## MTARC1 – Mitochondrial amidoxime-reducing component 1, Homo sapiens

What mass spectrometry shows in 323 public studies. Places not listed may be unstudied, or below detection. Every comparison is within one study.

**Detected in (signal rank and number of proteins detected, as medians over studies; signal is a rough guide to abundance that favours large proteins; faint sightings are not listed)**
thoracic aorta | #430 of 6800 (1 study)
adipocytes | #600 of 3700 (2 studies, 570 to 640)
visceral adipose tissue | #690 of 2400 (2 studies, 630 to 740)
NCI-H660 cells | #1400 of 9500 (1 study)
subcutaneous adipose tissue | #900 of 3100 (4 studies, 510 to 1500)
primary hepatocytes | #1200 of 5400 (2 studies, 770 to 1600)
LNCaP cells | #1200 of 5000 (8 studies, middle half 980 to 1500)
prostate tumor orthograft (Homo sapiens with Mus musculus) | #970 of 3000 (1 study)
pheochromocytoma cells | #1100 of 3600 (1 study)
PEO1 cells | #1500 of 6300 (1 study)
22Rv1 cells | #1600 of 6700 (3 studies, 1500 to 2700)
HEK293T cells (Homo sapiens with Severe acute respiratory syndrome coronavirus 2) | #1400 of 5200 (1 study)
liver spheroids | #1300 of 3600 (2 studies, 820 to 1800)
hepatocytes | #1300 of 3500 (7 studies, 810 to 1500)
92-1 cells | #1200 of 2900 (1 study)
breast | #1800 of 5900 (3 studies, 1400 to 4000)
Huh-7 Lunet cells | #1200 of 2700 (1 study)
VCaP cells | #1900 of 6300 (2 studies, 1800 to 2000)
thyroid | #1100 of 2200 (1 study)
differentiated neural progenitor cells | #1900 of 5900 (1 study)
liver | #1700 of 4800 (16 studies, middle half 1500 to 2200)
ovary | #1200 of 2300 (1 study)
hepatocyte spheroids | #1400 of 3200 (3 studies, 1200 to 1500)
Huh7 cells (Homo sapiens with Severe acute respiratory syndrome coronavirus 2) | #2300 of 7600 (1 study)
right atrial appendage | #1700 of 3900 (1 study)
temporal artery | #1800 of 4200 (1 study)
T47D cells | #1700 of 3800 (3 studies, 1700 to 3700)
PC-3 cells | #2300 of 6400 (9 studies, middle half 2000 to 2500)
LM3 cells | #2100 of 5300 (1 study)
breast tumor | #2200 of 5700 (2 studies, 450 to 3900)
diffuse intrinsic pontine glioma cells | #1900 of 3800 (1 study)
Huh7 cells (Homo sapiens with SARS coronavirus) | #2500 of 6500 (1 study)
Caco-2 cells | #2400 of 5800 (2 studies, 1800 to 2900)
neural stem cells | #2900 of 8400 (2 studies, 2800 to 2900)
Hep3B2.1-7 cells | #2600 of 6600 (1 study)
OCI-AML2 cells | #2300 of 5200 (2 studies, 1900 to 2800)
HEK293T cells | #2500 of 5700 (32 studies, middle half 1900 to 3300)
Caco-2 cells (Homo sapiens with Severe acute respiratory syndrome coronavirus 2) | #2600 of 6100 (2 studies, 2500 to 2800)
T-REx-293 cells | #2800 of 7100 (2 studies, 2700 to 3000)
hESC-derived organoids | #2900 of 7200 (1 study)
HepG2 cells | #2800 of 7000 (16 studies, middle half 2500 to 4000)
HEK293 cells | #2800 of 7000 (29 studies, middle half 2400 to 4000)
293T cells | #3000 of 7600 (1 study)
SKM-1 cells | #2700 of 6000 (1 study)
temporal lobe | #2100 of 3800 (1 study)
blood neutrophils | #2200 of 4200 (6 studies, 1600 to 2700)
293T cells (Homo sapiens with Severe acute respiratory syndrome coronavirus 2) | #3000 of 7600 (1 study)
Huh7 cells (Homo sapiens with MERS coronavirus) | #3000 of 6900 (1 study)
synovial membrane | #3000 of 7000 (1 study)
monocytes | #2100 of 3400 (1 study)
Huh7 xenograft tumor (Homo sapiens with Mus musculus) | #2400 of 4400 (1 study)
cervical squamous cell carcinoma cells | #2900 of 6300 (1 study)
induced pluripotent stem cells | #3200 of 7800 (11 studies, middle half 2900 to 4400)
heart left ventricle | #3000 of 6800 (2 studies, 2300 to 3800)
neutrophils | #2000 of 3000 (3 studies, 1600 to 3400)
iPSC-derived cardioids | #2500 of 4600 (1 study)
occipital artery | #2400 of 4200 (1 study)
pelvis bone marrow | #2800 of 5500 (1 study)
HEK293 Flp-In cells | #3500 of 8400 (1 study)
ChiPS4 cells | #2400 of 3900 (1 study)
bile duct | #2600 of 4600 (1 study)
induced hepatocytes | #2900 of 5900 (1 study)
OVCAR-3 cells | #3600 of 8700 (2 studies, 2100 to 5200)
C3A cells | #2300 of 3400 (1 study)
prefrontal cortex | #3700 of 8500 (1 study)
Expi293F cells | #2300 of 3400 (1 study)
jejunal enteroids | #3300 of 6700 (1 study)
cultured adipocytes | #3100 of 6000 (1 study)
H4 neuroglioma cells | #2400 of 3500 (1 study)
embryonic stem cells | #3400 of 7200 (5 studies, 2500 to 5300)
Calu-3 cells | #3500 of 7400 (1 study)
prostate cancer cells | #3400 of 7100 (3 studies, 860 to 4800)
Calu-3 cells (Homo sapiens with Severe acute respiratory syndrome coronavirus 2) | #3500 of 7400 (1 study)
white matter | #3400 of 6900 (1 study)
proximal tubular epithelial cells | #3300 of 6400 (1 study)
HCT-15 cells | #3000 of 5400 (1 study)
left atrium | #3000 of 5300 (1 study)
skull bone marrow | #2700 of 4300 (1 study)
jejunal enterocytes | #3200 of 6200 (1 study)
DLD-1 cells | #4000 of 8900 (3 studies, 3700 to 4400)
BeWo b30 cells | #2700 of 4000 (1 study)
KYSE-270 cells | #3900 of 8300 (1 study)
brain | #3100 of 5100 (3 studies, 2100 to 3200)
right atrium | #3100 of 5300 (1 study)
iPSC-derived midbrain progenitor cells | #3500 of 6700 (1 study)
A549-ACE2 cells | #3100 of 5100 (1 study)
trophectoderm-like cells | #4000 of 8600 (1 study)
hippocampus | #2800 of 4100 (1 study)
Huh7 cells | #3800 of 7500 (8 studies, middle half 3400 to 3900)
THP-1 cells | #3400 of 6100 (3 studies, 2200 to 3500)
SW480 cells | #3900 of 7900 (1 study)
cortical organoids | #3100 of 4900 (1 study)
Ishikawa cells | #3700 of 6800 (1 study)
iPS cells | #3800 of 7100 (2 studies, 2400 to 5200)
iPSC-derived neurons | #4100 of 8100 (3 studies, 2200 to 4700)
ovarian tumor | #4200 of 8100 (2 studies, 3900 to 4400)
myocardium | #3600 of 6000 (1 study)
iPSC-derived cardiac cells | #3900 of 6800 (1 study)
SH-SY5Y cells | #4100 of 7500 (11 studies, middle half 3300 to 4100)
HCT116 cells | #4000 of 7300 (10 studies, middle half 3400 to 4700)
cerebral cortex | #3700 of 6100 (2 studies, 3400 to 3900)
adrenal gland | #3800 of 6300 (1 study)
A549-ACE2 cells (Homo sapiens with Severe acute respiratory syndrome coronavirus 2) | #3400 of 5200 (1 study)
NT2-D1 cells | #3300 of 4800 (1 study)
left ventricle | #3800 of 6100 (2 studies, 3100 to 4400)
MCF-7 cells | #4100 of 7200 (7 studies, 2700 to 5500)
A549 cells (Homo sapiens with Human adenovirus C serotype 5) | #3600 of 5600 (1 study)
peripheral blood AML blasts | #3600 of 5500 (1 study)
NB1 cells | #4400 of 8300 (2 studies, 3400 to 5500)
SNU-C5 cells | #4400 of 8000 (1 study)
VL-17A cells | #3800 of 6100 (1 study)
tumor | #3900 of 6200 (1 study)
SNU-C5 cells (Homo sapiens with Escherichia coli) | #4700 of 9100 (1 study)
MCF10A cells | #4000 of 6800 (2 studies, 3900 to 4200)
cultured breast cell line | #4100 of 6900 (1 study)
pelvis | #3600 of 5400 (1 study)
MM6 cells | #3800 of 5900 (1 study)
LNCaP AI cells | #4100 of 6700 (1 study)
HAP1 cells | #4200 of 7100 (5 studies, 3200 to 4800)
iPSC-derived neural cells | #4500 of 8300 (1 study)
lung | #4100 of 6700 (2 studies, 3000 to 5300)
jejunal mucosa | #4200 of 6400 (1 study)
medulloblastoma | #4600 of 7700 (2 studies, 3600 to 5600)
pancreatic neuroendocrine neoplasm | #4400 of 7000 (1 study)
SW620 cells | #4700 of 7900 (1 study)
THP-1 macrophages (Homo sapiens with Vaccinia virus) | #4500 of 7200 (1 study)
AML cells | #4100 of 6000 (1 study)
gastric cancer cell lines | #4600 of 7500 (1 study)
BE(2)-C cells | #4700 of 7400 (1 study)
MDA-MB-468 cells | #5600 of 11000 (1 study)
GSC456 glioblastoma stem cells | #4600 of 7000 (1 study)
Flp-In 293 cells | #4800 of 7700 (1 study)
SK-N-BE(2) cells | #4800 of 7600 (1 study)
THP-1 macrophages | #4700 of 7100 (1 study)
embryoid bodies | #4700 of 7200 (1 study)
SU.86.86 cells | #5000 of 7900 (1 study)
COR-L24 cells | #5200 of 8500 (1 study)
MCF7 and T47D cells | #4900 of 7400 (1 study)
ARPE-19 cells | #5100 of 8300 (1 study)
iPSC-derived neuronal cells | #5100 of 7600 (1 study)
A549 cells | #5100 of 7700 (4 studies, 2800 to 5700)
foreskin fibroblasts | #5600 of 9000 (1 study)
LS180 cells | #6400 of 11000 (1 study)
medulloblastoma tumor | #5600 of 8300 (1 study)
Merkel cell carcinoma xenograft tumor (Homo sapiens with Mus musculus) | #6400 of 11000 (1 study)
BT-20 cells | #5600 of 8100 (1 study)
SK-MEL-28 cells | #6900 of 11000 (1 study)

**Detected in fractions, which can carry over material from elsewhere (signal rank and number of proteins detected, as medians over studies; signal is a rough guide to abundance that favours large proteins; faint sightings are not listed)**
liver, RIPA-soluble fraction | #320 of 2200 (1 study)
HEK293T cells, REEP5-positive ER membrane vesicles | #820 of 3700 (1 study)
HEK293T cells, mitochondria | #740 of 2800 (2 studies, 690 to 790)
neuroblastoma xenograft, plasma membrane | #960 of 4400 (1 study)
SH-SY5Y cells, mitochondria | #800 of 3000 (1 study)
Caco-2 cells, membranes | #780 of 2600 (1 study)
SH-SY5Y cells, plasma membrane | #1100 of 4600 (1 study)
HEK293 cells, mitochondria | #1000 of 3400 (3 studies, 500 to 1300)
liver, microsomes | #1100 of 3800 (1 study)

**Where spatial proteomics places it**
mitochondrion | liver, HEK293 cells, SGBS adipocytes, iNeurons

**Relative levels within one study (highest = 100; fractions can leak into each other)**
biliary tract cancer cell lines 100, prostate cancer cell lines 63, autonomic ganglia cancer cell lines 38, liver cancer cell lines 23, down to thyroid cancer cells 2
LCC2 cells 100, SK-BR-3 cells 96, HCC1954 cells 90, HCC1937 cells 85, down to BT-549 cells 38
HCC1419 cells 100, T47D cells 95, SUM149PT cells 69, MCF7 cells 68, down to CAL-51 cells 26
HCC2157 cells 100, MDA-MB-468 cells 70, SUM185PE cells 53, HCC1937 cells 52, down to BT-549 cells 16
induced pluripotent stem cells 100, embryoid bodies 48, foreskin fibroblasts 13
embryonic stem cells 100, embryoid bodies 91, foreskin fibroblasts 37
OCI-AML2 cells 100, SKM-1 cells 57, THP-1 cells 30, MM6 cells 24, down to NB4 cells 5
KYSE-270 cells 100, COR-L24 cells 58, SU.86.86 cells 49
Caco-2 cells membranes 100, PNT2 cells membranes 64, SK-BR-3 cells membranes 19
induced pluripotent stem cells 100
adipocytes 100, white adipose tissue 61, stromal vascular fraction 16
HEK293T cells 100, HCT116 cells 32, U2OS cells 14, RPE1 cells 2
fractions of HEK293T cells: REEP5-positive ER membrane vesicles 100, microsomes 17, whole 13
fractions of HEK293T cells: SEC61b-positive ER membrane vesicles 100, microsomes 30, whole 30

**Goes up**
human 22Rv1 prostate cancer cells vs human RWPE-1 benign prostate epithelial cells; 22Rv1 prostate cancer cells vs benign RWPE-1 cells, both in MEM: 3.4x (n=3)
pan-cytokeratin-positive keratinocytes laser-microdissected from FFPE skin biopsies of people; toxic epidermal necrolysis vs healthy skin: 2.2x (n=5)
laser-microdissected epithelial cells from human fallopian tube lesions and high-grade serous carcinoma; STIL vs FOXJ1-negative epithelium: 1.7x (n=8)
laser-microdissected epithelial cells from human fallopian tube lesions and high-grade serous carcinoma; invasive carcinoma vs FOXJ1-negative epithelium: 1.9x (n=6)
human HEK293 cells; MFN2-FLAG re-expression vs MFN2 knockout: 1.6x (n=5)
human Huh7 hepatoma cells; MERS-CoV infection (24 h) vs mock: 1.6x (n=3)
human induced pluripotent stem cells 201B7 vs human dermal fibroblasts HDF1388 in culture; iPSC 201B7 vs parental dermal fibroblasts: quantified only in iPSC (n=3)
human Ff-I01 iPSCs differentiated into hepatocyte-like cells in 2D culture; day 11 of differentiation vs day 0 iPSCs: 2.5x (n=3)
human Ff-I01 iPSCs differentiated into hepatocyte-like cells in 2D culture; day 13 of differentiation vs day 0 iPSCs: 3.5x (n=3)
human Ff-I01 iPSCs differentiated into hepatocyte-like cells in 2D culture; day 17 of differentiation vs day 0 iPSCs: 3.9x (n=2)
human Ff-I01 iPSCs differentiated into hepatocyte-like cells in 2D culture; day 21 of differentiation vs day 0 iPSCs: 2.8x (n=3)
human jejunal enteroids derived from adult stem cells; apical-out suspension culture vs Matrigel culture, both in differentiation medium for 6 days: 2x (n=4)
fresh-frozen tumour tissue from patients with liver or bile duct cancers; hepatocellular carcinoma vs intrahepatic cholangiocarcinoma on normal liver: 8.3x (n=6)
human LNCaP prostate cancer cells vs human RWPE-1 benign prostate epithelial cells; LNCaP prostate cancer cells vs benign RWPE-1 cells, both in MEM: 6.1x (n=3)
membrane proteins from human lung adenocarcinoma cell lines; CL1-5 cell line vs CL1-0 cell line: quantified only in CL1-5 (n=3)
human MCF7 breast cancer cells; long-term estrogen deprivation vs parental regular medium: 1.6x (n=3)
human PaTu-8988T pancreatic cancer cells; 5 uM brequinar (24 h) vs DMSO: 1.3x (n=3)
human PC3 prostate cancer cells vs human RWPE-1 benign prostate epithelial cells; PC3 prostate cancer cells vs benign RWPE-1 cells, both in MEM: 4.5x (n=3)
human ReNcell neural stem cells differentiated into neurons; day 3 vs day 0 of neuronal induction, 2D culture: 1.8x (n=2)
human ReNcell neural stem cells differentiated into neurons; day 8 vs day 0 of neuronal induction, 2D culture: 2x (n=2)
human ReNcell neural stem cells differentiated into neurons; day 18 vs day 0 of neuronal induction, 2D culture: 2x (n=2)
human ReNcell neural stem cells differentiated into neurons; day 8 vs day 0 of neuronal induction, 3D culture: 1.5x (n=2)
human ReNcell neural stem cells differentiated into neurons; day 18 vs day 0 of neuronal induction, 3D culture: 1.6x (n=2)
human SH-SY5Y neuroblastoma cells; differentiated vs undifferentiated, wild type: 2x (n=3)
human SH-SY5Y neuroblastoma cells; retinoic acid in 10% FBS for 6 days vs undifferentiated: 3.1x (n=3)
human SH-SY5Y neuroblastoma cells; retinoic acid then retinoic acid plus TPA in 10% FBS for 6 days vs undifferentiated: 2.1x (n=3)
human SH-SY5Y neuroblastoma cells; retinoic acid in 3% FBS for 6 days vs undifferentiated: 2x (n=3)
human SH-SY5Y neuroblastoma cells; differentiation for 10 days vs undifferentiated, wild type: 1.6x (n=3)
PMA-differentiated human THP-1 macrophages; MVA infection (12 h) vs mock-infected (12 h): 1.3x (n=2)
PMA-differentiated human THP-1 macrophages; MVA infection with cytosine arabinoside (12 h) vs mock-infected (12 h): 1.3x (n=2)
PMA-differentiated human THP-1 macrophages stimulated with LPS and IFNγ for 3 h; 2-bromopalmitate vs DMSO vehicle: 1.9x (n=3)

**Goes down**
human 22Rv1 prostate cancer cells; long-term zinc treatment vs untreated: 3.3x (n=3)
surgically resected breast tissue from patients with triple-negative breast cancer; triple-negative breast tumor vs matched adjacent non-tumor tissue: 3.2x (n=9)
human cerebral organoids derived from stem cells; day 70 vs day 0 of differentiation: 1.5x (n=4)
colorectal cancer patient-derived organoid cells expanded in culture; interferon gamma (600 ng/ml, 48 h) vs DMSO vehicle control: 2.5x (n=3)
cultured human cells; FBL knockdown vs scrambled control, 96 h: 2x (n=3)
embryoid bodies differentiated from human hi12 iPSCs vs human hi12 induced pluripotent stem cells; embryoid bodies vs iPSCs: 2.1x (n=3)
human HEK293 cells; MFN2 knockout vs wild type: 1.8x (n=5)
human HEK293 cells; COX6B1 knockout vs wild type: 2.3x (n=3)
human HEK293 cells; ATP5F1B knockout vs wild type: 2.5x (n=3)
human HEK293T cells; MLN4924 (2 µM, 24 h) vs DMSO: 2.4x (n=3)
human HEK293T cells; NDUFS2 knockout vs wild type: 1.5x (n=3)
H9 human embryonic stem cells differentiating into induced neurons by NGN2 induction; day 1 vs day 0 of neuronal differentiation: 1.7x (n=2)
H9 human embryonic stem cells differentiating into induced neurons by NGN2 induction; day 2 vs day 0 of neuronal differentiation: 2.2x (n=2)
H9 human embryonic stem cells differentiating into induced neurons by NGN2 induction; day 4 vs day 0 of neuronal differentiation: 2.2x (n=2)
H9 human embryonic stem cells differentiating into induced neurons by NGN2 induction; day 6 vs day 0 of neuronal differentiation: 1.8x (n=2); this study has 3 more such comparisons
human iPSC-derived cells carrying doxycycline-inducible NGN2, cultured feeder-free; day 7 of neuronal induction vs undifferentiated iPSCs: 3.9x (n=3)
human iPSC-derived cells carrying doxycycline-inducible NGN2, cultured feeder-free; day 14 of neuronal induction vs undifferentiated iPSCs: 2.9x (n=3)
human induced pluripotent stem cells differentiated into keratinocytes in culture; day 17 of differentiation vs day 0: 4.9x (n=5)
human KOLF2.1J iPSCs differentiated into neurons in culture; day 3 of neuronal differentiation vs undifferentiated iPSCs: 1.8x (n=5)
human KOLF2.1J iPSCs differentiated into neurons in culture; day 10 of neuronal differentiation vs undifferentiated iPSCs: 2x (n=5)
human KOLF2.1J iPSCs differentiated into neurons in culture; day 14 of neuronal differentiation vs undifferentiated iPSCs: 2x (n=5)
human KOLF2.1J iPSCs differentiated into neurons in culture; day 21 of neuronal differentiation vs undifferentiated iPSCs: 1.9x (n=5)
human KOLF2.1J iPSCs differentiated into neurons in culture; day 28 of neuronal differentiation vs undifferentiated iPSCs: 2.3x (n=5)
human NGN3-inducible iPSC-derived neurons (NGN3m line) differentiated in culture; day 1 vs day 0 of doxycycline-induced NGN3 differentiation: 2.1x (n=3)
human NGN3-inducible iPSC-derived neurons (NGN3m line) differentiated in culture; day 3 vs day 0 of doxycycline-induced NGN3 differentiation: 2.3x (n=3)
human NGN3-inducible iPSC-derived neurons (NGN3m line) differentiated in culture; day 5 vs day 0 of doxycycline-induced NGN3 differentiation: 1.6x (n=3)
liver tissue from patients with hepatocellular carcinoma; hepatocellular carcinoma tumor vs adjacent non-tumor tissue: 2.5x (n=124)
formalin-fixed paraffin-embedded liver tissue from patients with hepatocellular carcinoma; lymphocyte-rich hepatocellular carcinoma vs adjacent normal tissue: 2.2x (n=13)
RIPA-soluble protein fraction of human liver tissue; severe alcohol-related hepatitis vs healthy liver: 1.9x (n=11)
FACS-sorted green-labelled human M1B26 cells (transformed MCF10A derivative) vs FACS-sorted red-labelled human MCF10A breast epithelial cells; transformed M1B26 cells vs MCF10A cells: 1.6x (n=5)
human MCF10A cells; TGF-β1 (10 days) vs untreated: 2.2x (n=2)
human MCF7 breast cancer cells; tamoxifen-resistant (TAMR) vs parental, both serum-starved and unstimulated: quantified only in parental 0 min (n=3)
human PC-3 prostate cancer cells; long-term zinc treatment vs untreated: 2.9x (n=3)
human PC-3 prostate cancer cells; β-boswellic acid (50 µM, 48 h) vs untreated: 1.5x (n=3)
human induced pluripotent stem cell-derived retinal pigment epithelium monolayers; 48 h after enzymatic dissociation vs undissociated monolayer: 1.4x (n=3)
in vitro differentiated human SGBS adipocytes; 10 µM TBBPA vs DMSO (8 days): 2x (n=4)
in vitro differentiated human SGBS adipocytes; 10 µM TCBPA vs DMSO (8 days): 2x (n=4)
human SH-SY5Y neuroblastoma cells; retinoic acid (7 days) vs vehicle: quantified only in vehicle 7 d (n=3)
human SW620 colorectal adenocarcinoma cells vs human SW480 colorectal adenocarcinoma cells; SW620 vs SW480 cells: 1.6x (n=3)

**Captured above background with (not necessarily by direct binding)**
biotinylated DNA pull-downs from nuclear extracts of human glioblastoma stem cells; IQGAP3 promoter region 1 DNA pull-down vs control pull-down: 5.6x (n=2)
biotinylated DNA pull-downs from nuclear extracts of human glioblastoma stem cells; IQGAP3 promoter region 2 DNA pull-down vs control pull-down: 12x (n=2)
anti-FLAG pull-downs of mitochondria from human HEK293 Flp-In T-REx cells; FLAG-TOM20 pull-down vs control pull-down: 3.8x (n=4)
anti-GFP BiCAP pull-downs from human HEK293T cells co-expressing V1 and V2 constructs; FAM134B BiCAP pull-down vs control vector pull-down: 2.2x (n=3)
anti-GFP BiCAP pull-downs from human HEK293T cells co-expressing V1 and V2 constructs; FAM134B BiCAP pull-down vs control vector pull-down, both with Torin 1: 2.7x (n=3)
acyl-biotin exchange pull-downs from human HEK293T cells; with hydroxylamine vs without hydroxylamine: 5.6x (n=2)
anti-FLAG pull-downs from mitochondria of human HEK293T cells; TOMM22-FLAG pull-down vs empty vector pull-down: 4.8x (n=4)
anti-FLAG pull-downs from mitochondria of human HEK293T cells; TOMM22-FLAG pull-down vs empty vector pull-down, both after tBu-PhoX crosslinking: 36x (n=5)

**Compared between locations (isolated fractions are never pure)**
Homo sapiens; primary adipocytes vs stromal vascular fraction: 4.5x higher (n=7)
Homo sapiens; fibroblasts vs iPSCs: 7.4x lower (n=3)
Homo sapiens; foreskin fibroblasts vs H9 embryonic stem cells: 2.6x lower (n=3)
Homo sapiens; HCT116 vs HCT15 cells, both with BSA vehicle: 1.7x lower (n=6)
Homo sapiens; hepatic stellate cells vs hepatocytes: quantified only in Hepatocytes (n=3)
Homo sapiens; HepG2 cells vs PH5CH hepatocytes: quantified only in HepG2 (n=3)
Homo sapiens; HUVECs vs iPSCs: quantified only in iPSC (n=3)
Homo sapiens; liver sinusoidal endothelial cells vs hepatocytes: quantified only in Hepatocytes (n=3)
Homo sapiens; visceral vs subcutaneous adipose tissue: 1.5x higher (n=32)
Homo sapiens; whole adipose tissue vs stromal vascular fraction: 2.9x higher (n=7)